## Proteome of Desulfovibrio desulfuricans G11 grown autotrophically on hydrogen, CO2 and sulphate

Desulfovibrio desulfuricans is a sulphate-reducing bacterium. Here strain G11 was grown with hydrogen as electron donor, sulphate as electron acceptor and CO2 as its only carbon source, and whole-cell lysates were analysed. Under these conditions the organism fixes CO2 through the reductive glycine pathway. In this pathway, formate is attached to tetrahydrofolate, glycine is formed by the glycine cleavage system running in reverse, and glycine reductase then converts glycine to acetyl-phosphate.

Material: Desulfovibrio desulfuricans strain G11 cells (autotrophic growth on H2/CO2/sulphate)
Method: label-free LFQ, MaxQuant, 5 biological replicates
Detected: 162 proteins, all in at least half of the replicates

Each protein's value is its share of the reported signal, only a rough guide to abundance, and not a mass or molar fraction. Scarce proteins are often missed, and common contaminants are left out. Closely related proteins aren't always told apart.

DsvG11_2351 (Chaperonin 10 Kd subunit) | 12%
DsvG11_1716 (RNA recognition motif. (a.k.a. RRM, RBD, or RNP domain)) | 10%
DsvG11_2015 (Aldehyde ferredoxin oxidoreductase, C-terminal) | 10%
DsvG11_1604 (aprA: adenylylsulfate reductase, alpha subunit) | 10%
DsvG11_0328 (aminomethyltransferase) | 4.4%
DsvG11_0156 (Periplasmic binding protein-like I) | 4.3%
DsvG11_3068 (formate-tetrahydrofolate ligase) | 3.3%
DsvG11_0325 (glycine dehydrogenase (decarboxylating)) | 3.1%
DsvG11_1243 (hydrogensulfite reductase) | 3.1%
DsvG11_1603 (aprB: adenylylsulfate reductase, beta subunit) | 2.5%
DsvG11_2639 (PBP1_ABC_ligand_binding_like_12) | 2.4%
DsvG11_0483 (Ferritin-related) | 2.3%
DsvG11_2920 (Thioredoxin family signature) | 1.8%
DsvG11_1547 (H+-transporting two-sector ATPase) | 1.2%
DsvG11_2609 (Nickel-dependent hydrogenase, large subunit) | 1.1%
DsvG11_1796 (Iron-containing alcohol dehydrogenases signature 2.) | 1.1%
DsvG11_0090 (ferroxidase) | 0.99%
DsvG11_1877 (Dinitrogenase iron-molybdenum cofactor) | 0.87%
DsvG11_1242 (hydrogensulfite reductase) | 0.86%
DsvG11_1839 (Protein of unknown function DUF465) | 0.85%
DsvG11_1726 (SORL_Dfx_classI) | 0.78%
DsvG11_2034 (Bacterial extracellular solute-binding proteins, family 3) | 0.77%
DsvG11_1836 (ketol-acid reductoisomerase) | 0.77%
DsvG11_2043 (acetate-CoA ligase) | 0.72%
DsvG11_2253 (Ribosomal protein L7/L12, C-terminal) | 0.71%
DsvG11_0327 (2-oxo acid dehydrogenases acyltransferase component lipoyl binding site.) | 0.62%, found in 4 of 5
DsvG11_1958 (hydroxylamine reductase) | 0.61%
DsvG11_1865 (Heavy-metal-associated domain profile.) | 0.6%
DsvG11_0297 (CheY-like superfamily) | 0.56%
DsvG11_0681 (sulfate adenylyltransferase) | 0.48%
DsvG11_1545 (H+-transporting two-sector ATPase) | 0.47%
DsvG11_0940 (Pyruvate:ferredoxin oxidoreductase core domain II) | 0.44%
DsvG11_1606 (Methyl-viologen-reducing hydrogenase, delta subunit) | 0.38%
DsvG11_0529 (Bacterial extracellular solute-binding proteins, family 3) | 0.38%
DsvG11_0528 (Solute-binding protein family 3, conserved site) | 0.36%
DsvG11_0759 (CO_DH_cata: carbon-monoxide dehydrogenase, catalytic subunit) | 0.36%
DsvG11_1823 (hydrogensulfite reductase) | 0.35%
DsvG11_0326 (glycine dehydrogenase (decarboxylating)) | 0.35%
DsvG11_0569 (formate dehydrogenase (cytochrome-c-553)) | 0.34%
DsvG11_0658 (NAD(P)-binding domain) | 0.34%, found in 4 of 5
DsvG11_1444 (thioredoxin-disulfide reductase) | 0.33%
DsvG11_1382 (polyribonucleotide nucleotidyltransferase) | 0.33%
DsvG11_1723 (Cytochrome c, class III) | 0.32%
DsvG11_0808 (2-amino-3,7-dideoxy-D-threo-hept-6-ulosonate synthase) | 0.31%
DsvG11_2356 (NLPA lipoprotein) | 0.31%
DsvG11_1605 (Pyridine nucleotide disulphide reductase class-I signature) | 0.31%
DsvG11_0425 (Ribosomal protein L17) | 0.3%
DsvG11_1782 (adenylate kinase) | 0.3%
DsvG11_2261 (small_GTP: small GTP-binding protein domain) | 0.29%
DsvG11_1078 (Rubrum_tdh) | 0.29%, found in 4 of 5
DsvG11_1241 (Dissimilatory sulfite reductase D (DsrD)) | 0.27%
DsvG11_2766 (Endoribonuclease L-PSP/chorismate mutase-like) | 0.26%
DsvG11_1798 (Bacterial DNA-binding protein) | 0.25%, found in 4 of 5
DsvG11_2512 (inorganic diphosphatase) | 0.24%
DsvG11_1618 (PBP1_ABC_ligand_binding_like_12) | 0.24%
DsvG11_2536 (Cytochrome C oxidase, cbb3-type, subunit III) | 0.23%
DsvG11_2278 (Phosphopantetheine attachment site.) | 0.22%
DsvG11_1646 (Pyridine nucleotide disulphide reductase class-II signature) | 0.22%
DsvG11_1984 (30S ribosomal protein S16 [rpsP].) | 0.22%
DsvG11_0990 (Cupin domain) | 0.21%
DsvG11_1582 (Putative redox-active protein (C_GCAxxG_C_C)) | 0.21%
DsvG11_0568 (4Fe-4S ferredoxin-type, iron-sulphur binding domain) | 0.19%, found in 4 of 5
DsvG11_1590 (branched-chain-amino-acid transaminase) | 0.19%, found in 4 of 5
DsvG11_0599 (Toluene tolerance Ttg2/phospholipid-binding protein MlaC) | 0.18%
DsvG11_1448 (glycine reductase) | 0.16%
DsvG11_2350 (GroEL-like equatorial domain) | 0.16%
DsvG11_2012 (PBP superfamily domain) | 0.16%
DsvG11_1279 (Ribosomal protein S1 signature) | 0.16%
DsvG11_0172 (catalase) | 0.16%
DsvG11_1393 (Peptidylprolyl isomerase) | 0.15%, found in 4 of 5
DsvG11_1753 (Adrenodoxin reductase family signature) | 0.15%, found in 4 of 5
DsvG11_0266 (Multihaem cytochrome) | 0.14%, found in 4 of 5
DsvG11_0648 (Ribosomal protein L35 signature.) | 0.14%, found in 4 of 5
DsvG11_0352 | 0.12%
DsvG11_1581 (Heat shock protein 70kD, peptide-binding domain) | 0.11%, found in 4 of 5
DsvG11_1447 (Thioredoxin domain) | 0.11%
DsvG11_1465 (fructose-bisphosphate aldolase) | 0.1%, found in 4 of 5
DsvG11_0566 (Multihaem cytochrome) | 0.1%, found in 4 of 5
DsvG11_0444 (L29: ribosomal protein uL29) | 0.099%
DsvG11_0614 (Ribosome recycling factor) | 0.098%
DsvG11_2610 (cytochrome-c3 hydrogenase/ferredoxin hydrogenase) | 0.097%, found in 4 of 5
DsvG11_0663 (Periplasmic binding protein-like I) | 0.095%, found in 4 of 5
DsvG11_1417 (Bacterial DNA-binding protein) | 0.094%, found in 3 of 5
DsvG11_1544 (ATP synthase, Delta/Epsilon chain, beta-sandwich domain) | 0.094%, found in 4 of 5
DsvG11_2337 (Bacterial extracellular solute-binding proteins, family 3) | 0.093%, found in 4 of 5
DsvG11_1754 (Cytochrome-c3 hydrogenase, gamma subunit) | 0.09%, found in 4 of 5
DsvG11_2369 (ttdB_fumA_fumB: hydrolyase, tartrate beta subunit/fumarate domain protein, Fe-S type) | 0.089%, found in 4 of 5
DsvG11_0972 (Cadherins domain profile.) | 0.086%, found in 4 of 5
DsvG11_0448 (Ribosomal protein S19 conserved site) | 0.083%, found in 4 of 5
DsvG11_2782 (Glutamate-ammonia ligase) | 0.083%, found in 4 of 5
DsvG11_1517 (phosphopyruvate hydratase) | 0.082%, found in 3 of 5
DsvG11_1711 (30S ribosomal protein S6 [rpsF].) | 0.079%, found in 4 of 5
DsvG11_0420 (Peptidylprolyl isomerase) | 0.079%
DsvG11_1706 (Hypothetical protein) | 0.078%, found in 4 of 5
DsvG11_0449 (Ribosomal protein L2, conserved site) | 0.075%, found in 4 of 5
DsvG11_1812 (RNA recognition motif. (a.k.a. RRM, RBD, or RNP domain)) | 0.075%, found in 3 of 5
DsvG11_1367 (adenosylhomocysteinase) | 0.072%, found in 4 of 5
DsvG11_0433 (Ribosomal protein L15, conserved site) | 0.072%
DsvG11_2152 (Cell division protein ZapB) | 0.07%
DsvG11_0961 (D-isomer specific 2-hydroxyacid dehydrogenases NAD-binding signature.) | 0.068%, found in 4 of 5
DsvG11_0656 (phosphoglycerate kinase) | 0.067%, found in 4 of 5
DsvG11_1546 (ATPsyn_F1gamma: ATP synthase F1, gamma subunit) | 0.066%
DsvG11_0625 (3-isopropylmalate dehydrogenase) | 0.064%, found in 4 of 5
DsvG11_1835 (Hypothetical protein) | 0.063%
DsvG11_2287 (Sel1 repeat) | 0.062%, found in 4 of 5
DsvG11_2277 (3-oxoacyl-[acyl-carrier-protein] synthase 2) | 0.062%, found in 4 of 5
DsvG11_1763 (von Willebrand factor type A domain) | 0.062%
DsvG11_1151 (Adenylosuccinate synthase) | 0.061%, found in 4 of 5
DsvG11_2612 (Cys/Met metabolism, pyridoxal phosphate-dependent enzyme) | 0.059%
DsvG11_0268 (4Fe-4S ferredoxin, iron-sulphur binding, conserved site) | 0.058%, found in 4 of 5
DsvG11_1445 (beta-ketoacyl-[acyl-carrier-protein] synthase I) | 0.058%, found in 4 of 5
DsvG11_1665 (Ribosomal protein S7, conserved site) | 0.057%, found in 4 of 5
DsvG11_1383 (30S ribosomal protein S15 [rpsO].) | 0.056%, found in 4 of 5
DsvG11_2373 (PBP2_TRAP_Siap_TeaA_like) | 0.056%, found in 3 of 5
DsvG11_2884 (RmlC-like cupin domain) | 0.055%, found in 4 of 5
DsvG11_1797 (Dihydrodipicolinate synthase signature 1.) | 0.055%, found in 3 of 5
DsvG11_1843 (pyridoxal 5-phosphate synthase (glutamine hydrolysing)) | 0.053%, found in 4 of 5
DsvG11_0213 (Ferritin-related) | 0.053%, found in 3 of 5
DsvG11_0374 (Peptidylprolyl isomerase) | 0.053%, found in 4 of 5
DsvG11_1608 (Hypothetical protein) | 0.05%, found in 3 of 5
DsvG11_1331 (DNA-directed DNA polymerase) | 0.05%, found in 4 of 5
DsvG11_1446 (Fatty acid synthesis protein) | 0.045%, found in 4 of 5
DsvG11_2668 (Prokaryotic membrane lipoprotein lipid attachment site profile.) | 0.042%, found in 4 of 5
DsvG11_1230 (Bacterial flagellin C-terminal helical region) | 0.041%
DsvG11_1664 (30S ribosomal protein S12 [rpsL].) | 0.041%, found in 4 of 5
DsvG11_1626 (HNS-dependent expression A/B) | 0.04%, found in 3 of 5
DsvG11_1697 (Cytochrome c, class III) | 0.037%
DsvG11_0333 (Phosphate binding protein) | 0.037%, found in 3 of 5
DsvG11_1587 (YbaB/EbfC DNA-binding family) | 0.036%, found in 3 of 5
DsvG11_0429 (Ribosomal protein S13) | 0.033%, found in 4 of 5
DsvG11_0802 (Peptidase M16, C-terminal) | 0.031%, found in 3 of 5
DsvG11_0434 (Ribosomal protein L30p/L7e) | 0.03%, found in 4 of 5
DsvG11_2911 (peptidase Do) | 0.029%, found in 3 of 5
DsvG11_2370 (ttdA_fumA_fumB: hydrolyase, tartrate alpha subunit/fumarate domain protein, Fe-S type) | 0.027%, found in 3 of 5
DsvG11_2298 (Diaminopimelate decarboxylase) | 0.025%, found in 3 of 5
DsvG11_0165 (NADPH-dependent FMN reductase) | 0.024%, found in 4 of 5
DsvG11_1069 (Integration host factor, alpha subunit) | 0.023%, found in 4 of 5
DsvG11_1719 (glutamate-1-semialdehyde 2,1-aminomutase) | 0.022%, found in 3 of 5
DsvG11_0062 (UTILIZATION MICROCOMPARTMENTS PROPANEDIOL CONCENTRATING CARBON DIOXIDE MECHANISM CARBOXYSOME ETHANOLAMINE SHELL) | 0.022%, found in 3 of 5
DsvG11_0349 (Hypothetical protein) | 0.022%, found in 3 of 5
DsvG11_1632 (Methyl-viologen-reducing hydrogenase, delta subunit) | 0.021%, found in 3 of 5
DsvG11_1160 (aspartate-semialdehyde dehydrogenase) | 0.02%, found in 3 of 5
DsvG11_2581 (Hypothetical protein) | 0.02%, found in 3 of 5
DsvG11_0649 (50S ribosomal protein L20 [rplT].) | 0.019%, found in 4 of 5
DsvG11_1044 (Hypothetical protein) | 0.019%, found in 4 of 5
DsvG11_1731 (Anti-sigma-28 factor, FlgM) | 0.018%, found in 3 of 5
DsvG11_0628 (3-isopropylmalate dehydratase) | 0.018%, found in 4 of 5
DsvG11_1746 (Alpha-helical ferredoxin) | 0.018%, found in 3 of 5
DsvG11_1713 (Ribosomal protein L9, C-terminal domain) | 0.018%, found in 3 of 5
DsvG11_1724 (Metallo-beta-lactamase superfamily) | 0.018%, found in 3 of 5
DsvG11_0627 (3-isopropylmalate dehydratase) | 0.017%, found in 3 of 5
DsvG11_0145 (Hypothetical protein) | 0.016%, found in 3 of 5
DsvG11_0771 (Flagellar motor switch FliN/Type III secretion HrcQb) | 0.015%, found in 3 of 5
DsvG11_0469 (FeoA domain) | 0.015%, found in 3 of 5
DsvG11_2644 (Peptidase M16, C-terminal) | 0.014%, found in 3 of 5
DsvG11_1495 (glyceraldehyde-3-phosphate dehydrogenase (phosphorylating)) | 0.014%, found in 3 of 5
DsvG11_0801 (Ribosomal protein S2, conserved site) | 0.014%, found in 3 of 5
DsvG11_2958 (ectoine synthase) | 0.013%, found in 3 of 5
DsvG11_0295 (Hypothetical protein) | 0.012%, found in 3 of 5
DsvG11_1442 (various_sel_PB: selenoprotein B, glycine/betaine/sarcosine/D-proline reductase family) | 0.01%, found in 3 of 5
DsvG11_1487 (Pyridine nucleotide disulphide reductase class-I signature) | 0.0092%, found in 3 of 5
DsvG11_1466 (Glyceraldehyde-3-phosphate dehydrogenase signature) | 0.0085%, found in 3 of 5

Dissimilatory sulphate reduction is prominent among the most abundant proteins, including both adenylylsulphate reductase subunits and hydrogensulphite reductase. Enzymes of the reductive glycine pathway also rank highly: aminomethyltransferase, formate–tetrahydrofolate ligase and one glycine dehydrogenase subunit are each above 3%.